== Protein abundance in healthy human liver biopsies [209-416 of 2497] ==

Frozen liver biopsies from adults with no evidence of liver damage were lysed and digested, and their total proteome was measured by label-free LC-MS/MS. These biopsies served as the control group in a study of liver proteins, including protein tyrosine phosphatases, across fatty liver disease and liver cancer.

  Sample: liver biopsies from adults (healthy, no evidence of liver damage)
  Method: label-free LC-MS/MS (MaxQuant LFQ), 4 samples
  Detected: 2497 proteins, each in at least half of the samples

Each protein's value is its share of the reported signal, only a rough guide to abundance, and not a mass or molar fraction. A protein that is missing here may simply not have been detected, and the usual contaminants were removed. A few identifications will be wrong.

  HSD17B10 – 3-hydroxyacyl-CoA dehydrogenase type-2 [1000 ppm]
  HGD – Homogentisate 1,2-dioxygenase [1000 ppm]
  ACADVL – Very long-chain specific acyl-CoA dehydrogenase, mitochondrial [1000 ppm]
  ANXA4 – Annexin A4 [1000 ppm]
  SET/SETSIP – Protein SET [1000 ppm]
  C11orf54 – Ester hydrolase C11orf54 [1000 ppm]
  HP – Haptoglobin [1000 ppm]
  ECH1 – Delta(3,5)-Delta(2,4)-dienoyl-CoA isomerase, mitochondrial [1000 ppm]
  FDPS – Farnesyl pyrophosphate synthase [1000 ppm]
  B2R761 – Sterol carrier protein 2 [1000 ppm]
  PARK7 – Parkinson disease protein 7 [1000 ppm]
  MTTP – Microsomal triglyceride transfer protein large subunit [1000 ppm]
  Q8TCD0 – Ig-like domain-containing protein [980 ppm]
  GDA – Guanine deaminase [980 ppm]
  LGALS1 – Galectin-1 [980 ppm]
  UPB1 – Beta-ureidopropionase [980 ppm]
  CES2 – Cocaine esterase [970 ppm]
  GSTK1 – Glutathione S-transferase kappa 1 [960 ppm]
  HNRNPA2B1 – Heterogeneous nuclear ribonucleoproteins A2/B1 [960 ppm]
  COPA – Coatomer subunit alpha [960 ppm]
  SERPINA1 – Alpha-1-antitrypsin [950 ppm]
  ISOC2 – Isochorismatase domain-containing protein 2 [950 ppm]
  CYP2E1 – Cytochrome P450 2E1 [940 ppm]
  CMBL – Carboxymethylenebutenolidase homolog [940 ppm]
  PSMA7 – Proteasome subunit alpha type-7 [930 ppm]
  DMGDH – Dimethylglycine dehydrogenase, mitochondrial [930 ppm]
  HLA-A – HLA class I histocompatibility antigen, A alpha chain [930 ppm]
  AGMAT – Guanidino acid hydrolase, mitochondrial [920 ppm]
  SULT2A1 – Sulfotransferase 2A1 [920 ppm]
  TXNDC5 – Thioredoxin domain-containing protein 5 [910 ppm]
  GANAB – Neutral alpha-glucosidase AB [910 ppm]
  EIF5A/EIF5AL1 – Eukaryotic translation initiation factor 5A-1 [900 ppm]
  B2RDE8 – cDNA, FLJ96580, highly similar to Homo sapiens hepatoma-derived growth factor (high-mobility group protein 1-like) (HDGF), mRNA [890 ppm]
  IQGAP2 – Ras GTPase-activating-like protein IQGAP2 [880 ppm]
  DKFZp686E23209 – Ig-like domain-containing protein [880 ppm]
  MAOB – Amine oxidase [flavin-containing] B [880 ppm]
  ACY1 – Aminoacylase-1 [870 ppm]
  SUCLG2 – Succinate--CoA ligase [GDP-forming] subunit beta, mitochondrial [870 ppm]
  FAH – Fumarylacetoacetase [870 ppm]
  EPHX2 – Bifunctional epoxide hydrolase 2 [870 ppm]
  HSPA1A/HSPA1B – Heat shock 70 kDa protein 1A [860 ppm]
  CTH – Cystathionine gamma-lyase [860 ppm]
  PRKCSH – Glucosidase 2 subunit beta [860 ppm]
  PIPOX – Peroxisomal sarcosine oxidase [850 ppm]
  PSAP – Prosaposin [850 ppm]
  A4UCS8 – Enolase [850 ppm]
  RRBP1 – Ribosome-binding protein 1 [840 ppm]
  HMGB1/HMGB1P1 – High mobility group protein B1 [840 ppm]
  NIT2 – Omega-amidase NIT2 [840 ppm]
  NDUFB9 – NADH dehydrogenase [ubiquinone] 1 beta subcomplex subunit 9 [840 ppm]
  TUBB – Tubulin beta chain [840 ppm]
  ANXA2/ANXA2P2 – Annexin A2 [830 ppm]
  LMAN1 – Protein ERGIC-53 [830 ppm]
  GALK1 – Galactokinase [820 ppm]
  MYH9 – Myosin-9 [820 ppm]
  HMGCL – Hydroxymethylglutaryl-CoA lyase, mitochondrial [820 ppm]
  EEF2 – Elongation factor 2 [820 ppm]
  EHHADH – Peroxisomal bifunctional enzyme [810 ppm]
  DKFZp686J1372 – Epididymis luminal protein 189 [810 ppm]
  LHPP – Phospholysine phosphohistidine inorganic pyrophosphate phosphatase [800 ppm]
  SHMT2 – Serine hydroxymethyltransferase, mitochondrial [800 ppm]
  GNB2 – Guanine nucleotide-binding protein G(I)/G(S)/G(T) subunit beta-2 [800 ppm]
  RGN – Regucalcin [800 ppm]
  HNRNPK – Heterogeneous nuclear ribonucleoprotein K [790 ppm]
  PPP2R1A – Serine/threonine-protein phosphatase 2A 65 kDa regulatory subunit A alpha isoform [780 ppm]
  PSMB1 – Proteasome subunit beta type-1 [770 ppm]
  AKR1C3 – Aldo-keto reductase family 1 member C3 [770 ppm]
  HSD17B6 – 17-beta-hydroxysteroid dehydrogenase type 6 [760 ppm]
  SDHA – Succinate dehydrogenase [ubiquinone] flavoprotein subunit, mitochondrial [750 ppm]
  SPTAN1 [750 ppm]
  GCSH – Glycine cleavage system H protein, mitochondrial [750 ppm]
  PNPO – Pyridoxine-5'-phosphate oxidase [740 ppm]
  MAOA – Amine oxidase [flavin-containing] A [730 ppm]
  CD81 – CD81 antigen [730 ppm]
  YWHAH – 14-3-3 protein eta [730 ppm]
  DDAH1 – N(G),N(G)-dimethylarginine dimethylaminohydrolase 1 [720 ppm]
  PGD – 6-phosphogluconate dehydrogenase, decarboxylating [720 ppm]
  ACTN1 – Alpha-actinin-1 [720 ppm]
  GDI2 – Rab GDP dissociation inhibitor beta [720 ppm]
  CYB5R3 – NADH-cytochrome b5 reductase 3 [720 ppm]
  RPS5 – Small ribosomal subunit protein uS7 [720 ppm]
  HAGH – Hydroxyacylglutathione hydrolase, mitochondrial [720 ppm]
  FAHD2A/FAHD2B – Oxaloacetate tautomerase FAHD2A, mitochondrial [710 ppm]
  FGB – Fibrinogen beta chain [710 ppm]
  ACOX1 – Acyl-coenzyme A oxidase [710 ppm]
  MMUT – Methylmalonyl-CoA mutase, mitochondrial [700 ppm]
  LGALS4 – Galectin-4 [690 ppm]
  ESD – S-formylglutathione hydrolase [690 ppm]
  NNMT – Nicotinamide N-methyltransferase [680 ppm]
  SDHB – Succinate dehydrogenase [ubiquinone] iron-sulfur subunit, mitochondrial [680 ppm]
  ABHD14B – Putative protein-lysine deacylase ABHD14B [680 ppm]
  PTGES3 – Prostaglandin E synthase 3 [680 ppm]
  GCDH – Glutaryl-CoA dehydrogenase, mitochondrial [680 ppm]
  YWHAQ – 14-3-3 protein theta [680 ppm]
  ANXA5 – Annexin A5 [680 ppm]
  SELENBP1 – Methanethiol oxidase [670 ppm]
  RPN2 – Dolichyl-diphosphooligosaccharide--protein glycosyltransferase subunit 2 [670 ppm]
  PYGL – Glycogen phosphorylase, liver form [670 ppm]
  CYP2C8 – Cytochrome P450 2C8 [670 ppm]
  ECHDC2 – Enoyl-CoA hydratase domain-containing protein 2, mitochondrial [660 ppm]
  SEC14L2 – SEC14-like protein 2 [660 ppm]
  PCCB – Propionyl-CoA carboxylase beta chain, mitochondrial [660 ppm]
  SLC25A20 – Mitochondrial carnitine/acylcarnitine carrier protein [660 ppm]
  ALDOA – Fructose-bisphosphate aldolase A [660 ppm]
  HYOU1 – Hypoxia up-regulated protein 1 [650 ppm]
  EEF1D – Elongation factor 1-delta [650 ppm]
  TLN1 – Talin-1 [650 ppm]
  NDRG2 – Protein NDRG2 [650 ppm]
  RPL7A – Large ribosomal subunit protein eL8 [650 ppm]
  ACSM2A – Acyl-coenzyme A synthetase ACSM2A, mitochondrial [650 ppm]
  PCCA – Propionyl-CoA carboxylase alpha chain, mitochondrial [650 ppm]
  ALAD – Delta-aminolevulinic acid dehydratase [640 ppm]
  CSRP1 – Cysteine and glycine-rich protein 1 [640 ppm]
  UBA1 – Ubiquitin-like modifier-activating enzyme 1 [640 ppm]
  H4C1 – Histone H4 [640 ppm]
  TUFM – Elongation factor Tu, mitochondrial [640 ppm]
  A8K134 – Carbamoyl-phosphate synthase [ammonia], mitochondrial [640 ppm]
  TTR – Transthyretin [640 ppm]
  FGA – Fibrinogen alpha chain [640 ppm]
  RPS3 – Small ribosomal subunit protein uS3 [640 ppm]
  RPN1 – Dolichyl-diphosphooligosaccharide--protein glycosyltransferase subunit 1 [640 ppm]
  TPM4 – Tropomyosin alpha-4 chain [630 ppm]
  GLO1 – Lactoylglutathione lyase [620 ppm]
  PSME1 – Proteasome activator complex subunit 1 [620 ppm]
  CBS – Cystathionine beta-synthase [620 ppm]
  RPS14 – Small ribosomal subunit protein uS11 [620 ppm]
  C3 – Complement C3 [620 ppm]
  TTC36 – Tetratricopeptide repeat protein 36 [610 ppm]
  CARHSP1 – Calcium-regulated heat-stable protein 1 [610 ppm]
  POR – NADPH--cytochrome P450 reductase [610 ppm]
  MYH10 – Myosin-10 [610 ppm]
  GPT – Alanine aminotransferase 1 [610 ppm]
  UQCRC2 – Cytochrome b-c1 complex subunit 2, mitochondrial [600 ppm]
  NAMPT – Nicotinamide phosphoribosyltransferase [600 ppm]
  AHNAK – Neuroblast differentiation-associated protein AHNAK [600 ppm]
  RPS11 – Small ribosomal subunit protein uS17 [600 ppm]
  PLS3 – Plastin-3 [600 ppm]
  CPPED1 – Serine/threonine-protein phosphatase CPPED1 [600 ppm]
  CTSZ – Cathepsin Z [600 ppm]
  KRT8 – Keratin, type II cytoskeletal 8 [600 ppm]
  VCP – Transitional endoplasmic reticulum ATPase [600 ppm]
  CTSD – Cathepsin D [600 ppm]
  RBP1 – Retinol-binding protein 1 [590 ppm]
  CPT2 – Carnitine O-palmitoyltransferase 2, mitochondrial [590 ppm]
  GBE1 – 1,4-alpha-glucan-branching enzyme [590 ppm]
  SLC25A42 – Mitochondrial coenzyme A transporter SLC25A42 [590 ppm, detected in 3 of 4]
  SUOX – Sulfite oxidase, mitochondrial [580 ppm]
  UQCRC1 – Cytochrome b-c1 complex subunit 1, mitochondrial [580 ppm]
  HSD11B1 – 11-beta-hydroxysteroid dehydrogenase 1 [580 ppm]
  BDH1 – D-beta-hydroxybutyrate dehydrogenase, mitochondrial [580 ppm]
  ISOC1 – Isochorismatase domain-containing protein 1 [580 ppm]
  SPTBN1 – Spectrin beta chain, non-erythrocytic 1 [570 ppm]
  ARHGDIA – Rho GDP-dissociation inhibitor 1 [570 ppm]
  ACTB – Actin beta [570 ppm]
  SARDH – Sarcosine dehydrogenase, mitochondrial [570 ppm]
  MIF – Macrophage migration inhibitory factor [570 ppm, detected in 3 of 4]
  HNRNPU – Heterogeneous nuclear ribonucleoprotein U [570 ppm]
  PHB2 – Prohibitin-2 [570 ppm]
  PRDX4 – Peroxiredoxin-4 [570 ppm]
  PSMB8 – Proteasome subunit beta type-8 [570 ppm]
  HEBP1 – Heme-binding protein 1 [570 ppm]
  SLC2A2 – Solute carrier family 2, facilitated glucose transporter member 2 [560 ppm]
  CFL2 – Cofilin-2 [560 ppm]
  AADAC – Arylacetamide deacetylase [560 ppm]
  SUCLG1 – Succinate--CoA ligase [ADP/GDP-forming] subunit alpha, mitochondrial [560 ppm]
  ADHFE1 – Hydroxyacid-oxoacid transhydrogenase, mitochondrial [560 ppm]
  RTN4 – Reticulon-4 [560 ppm]
  CPSF1 – Cleavage and polyadenylation specificity factor subunit 1 [560 ppm]
  DLD – Dihydrolipoyl dehydrogenase, mitochondrial [560 ppm]
  ARF1/ARF3 – ADP-ribosylation factor 1 [550 ppm]
  RPL17 – Large ribosomal subunit protein uL22 [550 ppm, detected in 3 of 4]
  HINT1 – Adenosine 5'-monophosphoramidase HINT1 [550 ppm]
  AMDHD1 [550 ppm]
  HNRNPL – Heterogeneous nuclear ribonucleoprotein L [550 ppm]
  ABRACL – Costars family protein ABRACL [540 ppm]
  ST13/ST13P4 – Hsc70-interacting protein [540 ppm]
  ALDOC – Fructose-bisphosphate aldolase C [540 ppm]
  TF – Serotransferrin [540 ppm, detected in 3 of 4]
  RPS3A – Small ribosomal subunit protein eS1 [540 ppm]
  HNMT – Histamine N-methyltransferase [530 ppm]
  PSME2 – Proteasome activator complex subunit 2 [530 ppm]
  AK4 – Adenylate kinase 4, mitochondrial [530 ppm]
  APCS – Serum amyloid P-component [530 ppm]
  IVD – Isovaleryl-CoA dehydrogenase, mitochondrial [530 ppm]
  TAGLN2 – Transgelin-2 [530 ppm]
  CSTB – Cystatin-B [530 ppm]
  MYL6 – Myosin light chain 6 [530 ppm]
  UBE2L3 – Ubiquitin-conjugating enzyme E2 L3 [530 ppm]
  CCT3 – T-complex protein 1 subunit gamma [520 ppm]
  RPSA – Small ribosomal subunit protein uS2 [520 ppm]
  NUDT5 – ADP-sugar pyrophosphatase [520 ppm]
  PHB1 – Prohibitin 1 [520 ppm]
  FMO5 – Flavin-containing monooxygenase 5 [520 ppm]
  MLEC – Malectin [520 ppm]
  GLYAT – Glycine N-acyltransferase [520 ppm]
  APOB – Apolipoprotein B-100 [520 ppm]
  DHRS1 – Dehydrogenase/reductase SDR family member 1 [520 ppm]
  RPS28 – Small ribosomal subunit protein eS28 [510 ppm]
  HNRNPA3 – Heterogeneous nuclear ribonucleoprotein A3 [510 ppm]
  HSD17B8 – (3R)-3-hydroxyacyl-CoA dehydrogenase [510 ppm]
  GSTT1 – Glutathione S-transferase theta-1 [510 ppm, detected in 3 of 4]
  RAB14 – Ras-related protein Rab-14 [510 ppm]
  UGT1A4 – UDP-glucuronosyltransferase 1A4 [510 ppm]
  SND1 – Staphylococcal nuclease domain-containing protein 1 [510 ppm]
  RPS7 – Small ribosomal subunit protein eS7 [510 ppm]
  CYB5B – Cytochrome b5 type B [510 ppm]
  NANS – N-acetylneuraminate-9-phosphate synthase [510 ppm]
  GSR – Glutathione reductase, mitochondrial [500 ppm]